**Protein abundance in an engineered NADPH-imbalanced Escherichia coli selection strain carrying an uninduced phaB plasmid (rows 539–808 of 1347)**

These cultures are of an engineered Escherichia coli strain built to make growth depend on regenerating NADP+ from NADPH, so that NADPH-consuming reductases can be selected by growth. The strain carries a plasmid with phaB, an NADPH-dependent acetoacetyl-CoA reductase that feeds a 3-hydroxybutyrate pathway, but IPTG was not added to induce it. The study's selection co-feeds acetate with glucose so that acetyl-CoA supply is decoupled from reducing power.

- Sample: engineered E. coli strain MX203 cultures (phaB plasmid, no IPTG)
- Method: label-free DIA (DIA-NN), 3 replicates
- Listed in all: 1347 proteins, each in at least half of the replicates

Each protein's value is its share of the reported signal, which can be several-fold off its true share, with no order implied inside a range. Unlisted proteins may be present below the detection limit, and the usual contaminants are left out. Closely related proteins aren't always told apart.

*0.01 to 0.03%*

| gene name | protein |
| --- | --- |
| accB | Biotin carboxyl carrier protein of acetyl-CoA carboxylase |
| alr | Alanine racemase, biosynthetic |
| amn | AMP nucleosidase |
| amtB | Ammonium transporter AmtB |
| argA | Amino-acid acetyltransferase |
| argE | Acetylornithine deacetylase |
| argP | HTH-type transcriptional regulator ArgP |
| aroC | Chorismate synthase |
| aroE | Shikimate dehydrogenase (NADP(+)) |
| artP | Arginine transport ATP-binding protein ArtP |
| bglX | Periplasmic beta-glucosidase |
| bisC | Biotin sulfoxide reductase |
| blc | Outer membrane lipoprotein Blc |
| btuB | Vitamin B12 transporter BtuB |
| cbpA | Curved DNA-binding protein |
| cdd | Cytidine deaminase |
| clsA | Cardiolipin synthase A |
| cnoX | Chaperedoxin |
| coaBC | Coenzyme A biosynthesis bifunctional protein CoaBC |
| corA | Magnesium transport protein CorA |
| cpdB | 2',3'-cyclic-nucleotide 2'-phosphodiesterase/3'-nucleotidase |
| cspA | Cold shock protein CspA |
| cspE | Cold shock-like protein CspE |
| csrA | Carbon storage regulator |
| cysA | Sulfate/thiosulfate import ATP-binding protein CysA |
| cysE | Serine acetyltransferase |
| cysQ | 3'(2'),5'-bisphosphate nucleotidase CysQ |
| cysS | Cysteine--tRNA ligase |
| dadA | D-amino acid dehydrogenase |
| dadX | Alanine racemase, catabolic |
| damX | Cell division protein DamX |
| dapF | Diaminopimelate epimerase |
| dcrB | Inner membrane lipoprotein DcrB |
| ddlB | D-alanine--D-alanine ligase B |
| dhaL | PEP-dependent dihydroxyacetone kinase, ADP-binding subunit DhaL |
| dksA | RNA polymerase-binding transcription factor DksA |
| dnaJ | Chaperone protein DnaJ |
| dnaN | Beta sliding clamp |
| dolP | Outer membrane lipoprotein DolP |
| dxs | 1-deoxy-D-xylulose-5-phosphate synthase |
| elbB | Glyoxalase ElbB |
| engB | Probable GTP-binding protein EngB |
| era | GTPase Era |
| fabF | 3-oxoacyl-[acyl-carrier-protein] synthase 2 |
| fabZ | 3-hydroxyacyl-[acyl-carrier-protein] dehydratase FabZ |
| fic | Probable protein adenylyltransferase Fic |
| fmt | Methionyl-tRNA formyltransferase |
| frmA | S-(hydroxymethyl)glutathione dehydrogenase |
| frsA | Esterase FrsA |
| ftnA | Bacterial non-heme ferritin |
| ftsA | Cell division protein FtsA |
| fumA | Fumarate hydratase class I, aerobic |
| gadC | Glutamate/gamma-aminobutyrate antiporter |
| galM | Aldose 1-epimerase |
| gatB | PTS system galactitol-specific EIIB component |
| gatD | Galactitol 1-phosphate 5-dehydrogenase |
| ghrA | Glyoxylate/hydroxypyruvate reductase A |
| ghrB | Glyoxylate/hydroxypyruvate reductase B |
| glcD | Glycolate oxidase subunit GlcD |
| glcE | Glycolate oxidase subunit GlcE |
| glgX | Glycogen debranching enzyme |
| glk | Glucokinase |
| glnL | Sensory histidine kinase/phosphatase NtrB |
| gloC | Hydroxyacylglutathione hydrolase GloC |
| gor | Glutathione reductase |
| gpsA | Glycerol-3-phosphate dehydrogenase [NAD(P)+] |
| gpt | Xanthine-guanine phosphoribosyltransferase |
| grxD | Glutaredoxin 4 |
| gss | Bifunctional glutathionylspermidine synthetase/amidase |
| hchA | Protein/nucleic acid deglycase 1 |
| hcxA | Hydroxycarboxylate dehydrogenase A |
| hemL | Glutamate-1-semialdehyde 2,1-aminomutase |
| hflX | GTPase HflX |
| hinT | Purine nucleoside phosphoramidase |
| hisC | Histidinol-phosphate aminotransferase |
| hpt | Hypoxanthine phosphoribosyltransferase |
| hscA | Chaperone protein HscA |
| hslO | 33 kDa chaperonin |
| htpX | Protease HtpX |
| iadA | Isoaspartyl dipeptidase |
| ilvD | Dihydroxy-acid dehydratase |
| ilvE | Branched-chain-amino-acid aminotransferase |
| infA | Translation initiation factor IF-1 |
| kdsB | 3-deoxy-manno-octulosonate cytidylyltransferase |
| kgtP | Alpha-ketoglutarate permease |
| ldhA | D-lactate dehydrogenase |
| lepB | Signal peptidase I |
| lexA | LexA repressor |
| lldD | L-lactate dehydrogenase |
| lolA | Outer-membrane lipoprotein carrier protein |
| lolC | Lipoprotein-releasing system transmembrane protein LolC |
| lpoB | Penicillin-binding protein activator LpoB |
| lpxB | Lipid-A-disaccharide synthase |
| lpxD | UDP-3-O-(3-hydroxymyristoyl)glucosamine N-acyltransferase |
| lpxM | Lipid A biosynthesis myristoyltransferase |
| malK | Maltose/maltodextrin import ATP-binding protein MalK |
| malZ | Maltodextrin glucosidase |
| manA | Mannose-6-phosphate isomerase |
| manB | Phosphomannomutase |
| manC | Mannose-1-phosphate guanylyltransferase |
| maoP | Macrodomain Ori protein |
| mdoH | Glucans biosynthesis glucosyltransferase H |
| menB | 1,4-dihydroxy-2-naphthoyl-CoA synthase |
| metJ | Met repressor |
| mglB | D-galactose/methyl-galactoside binding periplasmic protein MglB |
| mgsA | Methylglyoxal synthase |
| minE | Cell division topological specificity factor |
| mipA | MltA-interacting protein |
| mlaA | Intermembrane phospholipid transport system lipoprotein MlaA |
| mlaD | Intermembrane phospholipid transport system binding protein MlaD |
| mnmA | tRNA-specific 2-thiouridylase MnmA |
| mnmE | tRNA modification GTPase MnmE |
| modA | Molybdate-binding protein ModA |
| moeA | Molybdopterin molybdenumtransferase |
| mrcB | Penicillin-binding protein 1B |
| mrp | Iron-sulfur cluster carrier protein |
| msbA | ATP-dependent lipid A-core flippase |
| mscL | Large-conductance mechanosensitive channel |
| msrA | Peptide methionine sulfoxide reductase MsrA |
| msrC | Free methionine-R-sulfoxide reductase |
| mtnN | 5'-methylthioadenosine/S-adenosylhomocysteine nucleosidase |
| murC | UDP-N-acetylmuramate--L-alanine ligase |
| murD | UDP-N-acetylmuramoylalanine--D-glutamate ligase |
| murF | UDP-N-acetylmuramoyl-tripeptide--D-alanyl-D-alanine ligase |
| murG | UDP-N-acetylglucosamine--N-acetylmuramyl-(pentapeptide) pyrophosphoryl-undecaprenol N-acetylglucosamine transferase |
| nadC | Nicotinate-nucleotide pyrophosphorylase [carboxylating] |
| nagB | Glucosamine-6-phosphate deaminase |
| nagC | DNA-binding transcriptional dual regulator NagC |
| narG | Respiratory nitrate reductase 1 alpha chain |
| narH | Respiratory nitrate reductase 1 beta chain |
| narL | Nitrate/nitrite response regulator protein NarL |
| ndk | Nucleoside diphosphate kinase |
| nfi | Endonuclease V |
| nfuA | Fe/S biogenesis protein NfuA |
| nuoB | NADH-quinone oxidoreductase subunit B |
| nusB | Transcription antitermination protein NusB |
| ompW | Outer membrane protein W |
| panB | 3-methyl-2-oxobutanoate hydroxymethyltransferase |
| paoB | Aldehyde oxidoreductase FAD-binding subunit PaoB |
| pckA | Phosphoenolpyruvate carboxykinase (ATP) |
| pdxJ | Pyridoxine 5'-phosphate synthase |
| pepT | Peptidase T |
| pfkB | ATP-dependent 6-phosphofructokinase isozyme 2 |
| pflA | Pyruvate formate-lyase 1-activating enzyme |
| plsX | Phosphate acyltransferase |
| pncB | Nicotinate phosphoribosyltransferase |
| potG | Putrescine transport ATP-binding protein PotG |
| ppiA | Peptidyl-prolyl cis-trans isomerase A |
| ppnN | Pyrimidine/purine nucleotide 5'-monophosphate nucleosidase |
| ppx | Exopolyphosphatase |
| prc | Tail-specific protease |
| prfC | Peptide chain release factor RF3 |
| proB | Glutamate 5-kinase |
| proC | Pyrroline-5-carboxylate reductase |
| proP | Proline/betaine transporter |
| proQ | RNA chaperone ProQ |
| proXp-y | Multifunctional Ser/Thr-tRNA deacylase ProXp-y |
| prpD | 2-methylcitrate dehydratase |
| pssA | CDP-diacylglycerol--serine O-phosphatidyltransferase PssA |
| pstS | Phosphate-binding protein PstS |
| ptsG | PTS system glucose-specific EIICB component |
| ptsN | Nitrogen regulatory protein |
| purM | Phosphoribosylformylglycinamidine cyclo-ligase |
| purR | HTH-type transcriptional repressor PurR |
| purU | Formyltetrahydrofolate deformylase |
| pyrF | Orotidine 5'-phosphate decarboxylase |
| pyrH | Uridylate kinase |
| qmcA | Protein QmcA |
| rapA | RNA polymerase-associated protein RapA |
| rapZ | RNase adapter protein RapZ |
| rbfA | 30S ribosome-binding factor |
| rcsB | Transcriptional regulatory protein RcsB |
| rcsD | Phosphotransferase RcsD |
| rdgC | Recombination-associated protein RdgC |
| relA | GTP pyrophosphokinase |
| rfbA | Glucose-1-phosphate thymidylyltransferase 1 |
| rfbB | dTDP-glucose 4,6-dehydratase 1 |
| ribB | 3,4-dihydroxy-2-butanone 4-phosphate synthase |
| rimP | Ribosome maturation factor RimP |
| rluB | Ribosomal large subunit pseudouridine synthase B |
| rnc | Ribonuclease 3 |
| rob | Right origin-binding protein |
| roxA | Ribosomal protein uL16 3-hydroxylase |
| rpe | Ribulose-phosphate 3-epimerase |
| rpiA | Ribose-5-phosphate isomerase A |
| rpsN | Small ribosomal subunit protein uS14 |
| rseB | Sigma-E factor regulatory protein RseB |
| rsmI | Ribosomal RNA small subunit methyltransferase I |
| ruvB | Holliday junction branch migration complex subunit RuvB |
| secB | Protein-export protein SecB |
| secY | Protein translocase subunit SecY |
| selA | L-seryl-tRNA(Sec) selenium transferase |
| selB | Selenocysteine-specific elongation factor |
| selD | Selenide, water dikinase |
| slyA | Transcriptional regulator SlyA |
| sodC | Superoxide dismutase [Cu-Zn] |
| sohB | Probable protease SohB |
| solA | N-methyl-L-tryptophan oxidase |
| speB | Agmatinase |
| speE | Polyamine aminopropyltransferase |
| sra | Stationary-phase-induced ribosome-associated protein |
| srmB | ATP-dependent RNA helicase SrmB |
| sseA | 3-mercaptopyruvate sulfurtransferase |
| suhB | Nus factor SuhB |
| tas | Protein tas |
| thiG | Thiazole synthase |
| thiM | Hydroxyethylthiazole kinase |
| tldD | Metalloprotease TldD |
| treF | Cytoplasmic trehalase |
| trmJ | tRNA (cytidine/uridine-2'-O-)-methyltransferase TrmJ |
| tsaC | Threonylcarbamoyl-AMP synthase |
| tsx | Nucleoside-specific channel-forming protein Tsx |
| ubiD | 3-octaprenyl-4-hydroxybenzoate carboxy-lyase |
| ubiE | Ubiquinone/menaquinone biosynthesis C-methyltransferase UbiE |
| usg | USG-1 protein |
| ushA | Protein UshA |
| uspF | Universal stress protein F |
| wbbI | Beta-1,6-galactofuranosyltransferase WbbI |
| wcaK | Colanic acid biosynthesis protein WcaK |
| wzc | Tyrosine-protein kinase wzc |
| xseB | Exodeoxyribonuclease 7 small subunit |
| yadG | Uncharacterized ABC transporter ATP-binding protein YadG |
| yaiA | Uncharacterized protein YaiA |
| yajG | Uncharacterized lipoprotein YajG |
| ybaL | Putative cation/proton antiporter YbaL |
| ybdK | Putative glutamate--cysteine ligase 2 |
| ybdR | Uncharacterized zinc-type alcohol dehydrogenase-like protein YbdR |
| ybhC | Putative acyl-CoA thioester hydrolase YbhC |
| ybhG | UPF0194 membrane protein YbhG |
| ybiT | Probable ATP-binding protein YbiT |
| yccU | Uncharacterized protein YccU |
| ycdY | Chaperone protein YcdY |
| yceF | 7-methyl-GTP pyrophosphatase |
| yceI | Protein YceI |
| ychN | Protein YchN |
| ydcF | Protein YdcF |
| ydcI | Uncharacterized HTH-type transcriptional regulator YdcI |
| ydgJ | Uncharacterized oxidoreductase YdgJ |
| ydhF | Oxidoreductase YdhF |
| ydhR | Putative monooxygenase YdhR |
| yeaY | Uncharacterized lipoprotein YeaY |
| yebC | Probable transcriptional regulatory protein YebC |
| yebV | Uncharacterized protein YebV |
| yecD | Isochorismatase family protein YecD |
| yedD | Uncharacterized lipoprotein YedD |
| yedP | Mannosyl-3-phosphoglycerate phosphatase |
| yeiP | Elongation factor P-like protein |
| ygaM | Uncharacterized protein YgaM |
| yggL | Uncharacterized protein YggL |
| yggX | Probable Fe(2+)-trafficking protein |
| ygiM | Uncharacterized protein YgiM |
| yhbS | Uncharacterized N-acetyltransferase YhbS |
| yhbY | RNA-binding protein YhbY |
| yhiI | Uncharacterized protein YhiI |
| yhjG | AsmA family protein YhjG |
| yiaF | Uncharacterized protein YiaF |
| yibN | Uncharacterized protein YibN |
| yibT | Uncharacterized protein YibT |
| yidA | Sugar phosphatase YidA |
| yidC | Membrane protein insertase YidC |
| yihD | Protein YihD |
| yjbJ | UPF0337 protein YjbJ |
| yjbR | Uncharacterized protein YjbR |
| yjdC | HTH-type transcriptional regulator YjdC |
| yjgR | Uncharacterized protein YjgR |
| ymdB | O-acetyl-ADP-ribose deacetylase |
| yoaB | RutC family protein YoaB |
| yrdA | Protein YrdA |
| zapD | Cell division protein ZapD |
| znuC | Zinc import ATP-binding protein ZnuC |